Title: Proteome of human pancreatic ductal organoids (rows 1–194 of 5458)

Ductal organoids were grown from adult human exocrine pancreas in basement-membrane domes, then dissociated, and live cells were sorted for label-free DIA proteomics. Pancreatic ductal organoids expand duct-like progenitor cells in a medium that supports WNT and growth-factor signalling, and they are used to study duct biology, pancreatitis and pancreatic cancer.

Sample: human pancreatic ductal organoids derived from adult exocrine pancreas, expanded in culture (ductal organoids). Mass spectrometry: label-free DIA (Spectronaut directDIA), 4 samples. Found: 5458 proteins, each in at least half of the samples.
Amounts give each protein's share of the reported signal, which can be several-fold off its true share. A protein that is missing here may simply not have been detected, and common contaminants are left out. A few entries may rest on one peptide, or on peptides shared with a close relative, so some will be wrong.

KRT8 (Keratin, type II cytoskeletal 8): 37000 ppm; H4C1 (Histone H4): 35000 ppm; S100A6 (Protein S100-A6): 33000 ppm; EPPK1 (Epiplakin): 17000 ppm; KRT18 (Keratin, type I cytoskeletal 18): 15000 ppm; AGR2 (Anterior gradient protein 2 homolog): 15000 ppm; GAPDH (Glyceraldehyde-3-phosphate dehydrogenase): 9000 ppm; PKM (Pyruvate kinase PKM): 8700 ppm; KRT19 (Keratin, type I cytoskeletal 19): 6700 ppm; LYZ (Lysozyme C): 6500 ppm; H1-5 (Histone H1.5): 6100 ppm; GSTP1 (Glutathione S-transferase P): 5400 ppm; TXN (Thioredoxin): 4800 ppm; ALDOA (Fructose-bisphosphate aldolase A): 4700 ppm; ANXA2 (Annexin A2): 4700 ppm; ATP5F1A (ATP synthase F(1) complex subunit alpha, mitochondrial): 4500 ppm; ATP5F1B (ATP synthase F(1) complex subunit beta, mitochondrial): 4400 ppm; HSP90B1 (Endoplasmin): 3900 ppm; HNRNPA2B1 (Heterogeneous nuclear ribonucleoproteins A2/B1): 3700 ppm; PPIA (Peptidyl-prolyl cis-trans isomerase A): 3600 ppm; LMNA (Prelamin-A/C): 3600 ppm; ENO1 (Alpha-enolase): 3500 ppm; S100P (Protein S100-P): 3000 ppm; PDIA3 (Protein disulfide-isomerase A3): 3000 ppm; NPM1 (Nucleophosmin): 2900 ppm; ANXA5 (Annexin A5): 2900 ppm; PFN1 (Profilin-1): 2700 ppm; HSPD1 (60 kDa heat shock protein, mitochondrial): 2700 ppm; LDHA (L-lactate dehydrogenase A chain): 2700 ppm; HSPE1 (10 kDa heat shock protein, mitochondrial): 2600 ppm.
S100A11 (Protein S100-A11): 2600 ppm; HSPA8 (Heat shock cognate 71 kDa protein): 2600 ppm; CTSE (Cathepsin E): 2500 ppm; ANXA10 (Annexin A10): 2500 ppm; TKT (Transketolase): 2500 ppm; EEF2 (Elongation factor 2): 2400 ppm; YWHAZ (14-3-3 protein zeta/delta): 2400 ppm; RPLP1 (Large ribosomal subunit protein P1): 2400 ppm; NCL (Nucleolin): 2400 ppm; ACTN4 (Alpha-actinin-4): 2300 ppm; UGDH (UDP-glucose 6-dehydrogenase): 2300 ppm; RPL14 (Large ribosomal subunit protein eL14): 2300 ppm; MDH2 (Malate dehydrogenase, mitochondrial): 2300 ppm; CFL1 (Cofilin-1): 2200 ppm; P4HB (Protein disulfide-isomerase): 2200 ppm; VCP (Transitional endoplasmic reticulum ATPase): 2200 ppm; MT-CO2 (Cytochrome c oxidase subunit 2): 2200 ppm; HNRNPK (Heterogeneous nuclear ribonucleoprotein K): 2200 ppm; S100A10 (Protein S100-A10): 2100 ppm; TUBB (Tubulin beta chain): 2100 ppm; HSP90AB2P (Putative heat shock protein HSP 90-beta 2): 2100 ppm; CALR (Calreticulin): 2100 ppm; PHGDH (D-3-phosphoglycerate dehydrogenase): 2100 ppm; RPN1 (Dolichyl-diphosphooligosaccharide--protein glycosyltransferase subunit 1): 2000 ppm; TSPAN8 (Tetraspanin-8): 2000 ppm; ANXA4 (Annexin A4): 2000 ppm; MYH9 (Myosin-9): 1900 ppm; PDIA6 (Protein disulfide-isomerase A6): 1900 ppm; TAGLN2 (Transgelin-2): 1900 ppm; EEF1D (Elongation factor 1-delta): 1800 ppm.
ALDH2 (Aldehyde dehydrogenase, mitochondrial): 1800 ppm; ERO1A (ERO1-like protein alpha): 1800 ppm; VIL1 (Villin-1): 1800 ppm; MUC1 (Mucin-1): 1700 ppm; RPS28 (Small ribosomal subunit protein eS28): 1700 ppm; CLTC (Clathrin heavy chain 1): 1700 ppm; DSP (Desmoplakin): 1700 ppm; HSPA5 (Endoplasmic reticulum chaperone BiP): 1700 ppm; PRDX5 (Peroxiredoxin-5, mitochondrial): 1700 ppm; TPM3 (Tropomyosin alpha-3 chain): 1700 ppm; HNRNPD (Heterogeneous nuclear ribonucleoprotein D0): 1700 ppm; PGAM1 (Phosphoglycerate mutase 1): 1600 ppm; HSPA9 (Stress-70 protein, mitochondrial): 1600 ppm; PRDX3 (Thioredoxin-dependent peroxide reductase, mitochondrial): 1600 ppm; RPL11 (Large ribosomal subunit protein uL5): 1600 ppm; YWHAE (14-3-3 protein epsilon): 1600 ppm; PGK1 (Phosphoglycerate kinase 1): 1600 ppm; LDHB (L-lactate dehydrogenase B chain): 1500 ppm; VDAC1 (Non-selective voltage-gated ion channel VDAC1): 1500 ppm; AHNAK (Neuroblast differentiation-associated protein AHNAK): 1500 ppm; TPI1 (Triosephosphate isomerase): 1500 ppm; PGC (Gastricsin): 1500 ppm; PGD (6-phosphogluconate dehydrogenase, decarboxylating): 1500 ppm; RAN (GTP-binding nuclear protein Ran): 1500 ppm; MIF (Macrophage migration inhibitory factor): 1500 ppm; RPL27A (Large ribosomal subunit protein uL15): 1500 ppm; GSN (Gelsolin): 1400 ppm; CA2 (Carbonic anhydrase 2): 1400 ppm; RPL7 (Large ribosomal subunit protein uL30): 1400 ppm; MUC5AC (Mucin-5AC): 1400 ppm.
PARK7 (Parkinson disease protein 7): 1400 ppm; RPS18 (Small ribosomal subunit protein uS13): 1400 ppm; TALDO1 (Transaldolase): 1400 ppm; PPIB (Peptidyl-prolyl cis-trans isomerase B): 1400 ppm; EEF1G (Elongation factor 1-gamma): 1300 ppm; MYL6 (Myosin light polypeptide 6): 1300 ppm; ALDH1A1 (Aldehyde dehydrogenase 1A1): 1300 ppm; ATP1A1 (Sodium/potassium-transporting ATPase subunit alpha-1): 1300 ppm; CANX (Calnexin): 1300 ppm; RPS8 (Small ribosomal subunit protein eS8): 1300 ppm; PLEC (Plectin): 1300 ppm; PSME1 (Proteasome activator complex subunit 1): 1300 ppm; ACTG1 (Actin, cytoplasmic 2): 1300 ppm; AK2 (Adenylate kinase 2, mitochondrial): 1300 ppm; RPL13 (Large ribosomal subunit protein eL13): 1300 ppm; RRBP1 (Ribosome-binding protein 1): 1300 ppm; RPLP2 (Large ribosomal subunit protein P2): 1300 ppm; PRDX1 (Peroxiredoxin-1): 1300 ppm; CCT8 (T-complex protein 1 subunit theta): 1300 ppm; CCT6A (T-complex protein 1 subunit zeta): 1200 ppm; LMAN2 (Vesicular integral-membrane protein VIP36): 1200 ppm; VDAC2 (Non-selective voltage-gated ion channel VDAC2): 1200 ppm; ALDOC (Fructose-bisphosphate aldolase C): 1200 ppm; GMPS (GMP synthase [glutamine-hydrolyzing]): 1200 ppm; SERPINB1 (Leukocyte elastase inhibitor): 1200 ppm; PDIA4 (Protein disulfide-isomerase A4): 1200 ppm; SMC3 (Structural maintenance of chromosomes protein 3): 1200 ppm; RACK1 (Small ribosomal subunit protein RACK1): 1200 ppm; TUFM (Elongation factor Tu, mitochondrial): 1200 ppm; EZR (Ezrin): 1200 ppm.
RPL22 (Large ribosomal subunit protein eL22): 1200 ppm; MVP (Major vault protein): 1200 ppm; SRSF1 (Serine/arginine-rich splicing factor 1): 1200 ppm; RPL18 (Large ribosomal subunit protein eL18): 1200 ppm; ALDH3A2 (Aldehyde dehydrogenase family 3 member A2): 1200 ppm; CCT3 (T-complex protein 1 subunit gamma): 1100 ppm; XRCC5 (X-ray repair cross-complementing protein 5): 1100 ppm; KRT7 (Keratin, type II cytoskeletal 7): 1100 ppm; HNRNPA3 (Heterogeneous nuclear ribonucleoprotein A3): 1100 ppm; G6PD (Glucose-6-phosphate 1-dehydrogenase): 1100 ppm; DNAJC10 (DnaJ homolog subfamily C member 10): 1100 ppm; RPSA (Small ribosomal subunit protein uS2): 1100 ppm; PLS1 (Plastin-1): 1100 ppm; CLIC1 (Chloride intracellular channel protein 1): 1100 ppm; AHCY (Adenosylhomocysteinase): 1100 ppm; COX7A2 (Cytochrome c oxidase subunit 7A2, mitochondrial): 1100 ppm; RPS19 (Small ribosomal subunit protein eS19): 1100 ppm; GANAB (Neutral alpha-glucosidase AB): 1100 ppm; RPS3 (Small ribosomal subunit protein uS3): 1100 ppm; RPL35 (Large ribosomal subunit protein uL29): 1100 ppm; CES2 (Cocaine esterase): 1100 ppm; VDAC3 (Non-selective voltage-gated ion channel VDAC3): 1100 ppm; LGALS3 (Galectin-3): 1100 ppm; EEF1B2 (Elongation factor 1-beta): 1000 ppm; ETFB (Electron transfer flavoprotein subunit beta): 1000 ppm; RPS7 (Small ribosomal subunit protein eS7): 1000 ppm; FKBP1A (Peptidyl-prolyl cis-trans isomerase FKBP1A): 1000 ppm; FLNB (Filamin-B): 1000 ppm; RPL6 (Large ribosomal subunit protein eL6): 1000 ppm; SPTAN1 (Spectrin alpha chain, non-erythrocytic 1): 1000 ppm.
HNRNPM (Heterogeneous nuclear ribonucleoprotein M): 1000 ppm; PCBP1 (Poly(rC)-binding protein 1): 1000 ppm; LAMA2 (Laminin subunit alpha-2): 990 ppm; PRDX2 (Peroxiredoxin-2): 990 ppm; RPL17 (Large ribosomal subunit protein uL22): 980 ppm; COX5A (Cytochrome c oxidase subunit 5A, mitochondrial): 980 ppm; ECH1 (Delta(3,5)-Delta(2,4)-dienoyl-CoA isomerase, mitochondrial): 970 ppm; SDHA (Succinate dehydrogenase [ubiquinone] flavoprotein subunit, mitochondrial): 970 ppm; ACO2 (Aconitate hydratase, mitochondrial): 970 ppm; RPL27 (Large ribosomal subunit protein eL27): 960 ppm; RPL8 (Large ribosomal subunit protein uL2): 960 ppm; CTSD (Cathepsin D): 950 ppm; RPL10A (Large ribosomal subunit protein uL1): 950 ppm; CTNND1 (Catenin delta-1): 950 ppm; ACADVL (Very long-chain specific acyl-CoA dehydrogenase, mitochondrial): 940 ppm; YWHAB (14-3-3 protein beta/alpha): 940 ppm; PRSS2 (Trypsin-2): 940 ppm; S100A14 (Protein S100-A14): 920 ppm; HNRNPU (Heterogeneous nuclear ribonucleoprotein U): 920 ppm; PRDX6 (Peroxiredoxin-6): 920 ppm; UGT1A6 (UDP-glucuronosyltransferase 1A6): 920 ppm; GOT2 (Aspartate aminotransferase, mitochondrial): 920 ppm; TUBA4A (Tubulin alpha-4A chain): 920 ppm; RPLP0 (Large ribosomal subunit protein uL10): 910 ppm; EIF5A (Eukaryotic translation initiation factor 5A-1): 910 ppm; HSP90AB1 (Heat shock protein HSP 90-beta): 910 ppm; TXNDC5 (Thioredoxin domain-containing protein 5): 910 ppm; LRPPRC (Leucine-rich PPR motif-containing protein, mitochondrial): 910 ppm; RPL19 (Large ribosomal subunit protein eL19): 910 ppm; ITGB4 (Integrin beta-4): 900 ppm.
IDH2 (Isocitrate dehydrogenase [NADP], mitochondrial): 900 ppm; TRAP1 (Heat shock protein 75 kDa, mitochondrial): 890 ppm; STIP1 (Stress-induced-phosphoprotein 1): 890 ppm; ARHGDIA (Rho GDP-dissociation inhibitor 1): 890 ppm; HADHB (Trifunctional enzyme subunit beta, mitochondrial): 880 ppm; RPS3A (Small ribosomal subunit protein eS1): 880 ppm; RPL4 (Large ribosomal subunit protein uL4): 880 ppm; NQO1 (NAD(P)H dehydrogenase [quinone] 1): 860 ppm; LASP1 (LIM and SH3 domain protein 1): 860 ppm; CS (Citrate synthase, mitochondrial): 850 ppm; VCL (Vinculin): 850 ppm; UBA1 (Ubiquitin-like modifier-activating enzyme 1): 840 ppm; TMED10 (Transmembrane emp24 domain-containing protein 10): 840 ppm; MYCBP2 (E3 ubiquitin-protein ligase MYCBP2): 830 ppm.

Epithelial keratins 8, 18 and 19 lead the list together with S100A6, epiplakin and anterior gradient protein 2, a profile typical of duct-like epithelium. Glycolytic enzymes such as GAPDH, pyruvate kinase, aldolase A and enolase 1 are also prominent, as expected for proliferating cultured cells. The acinar granule protein GP2 sits far down the ranking.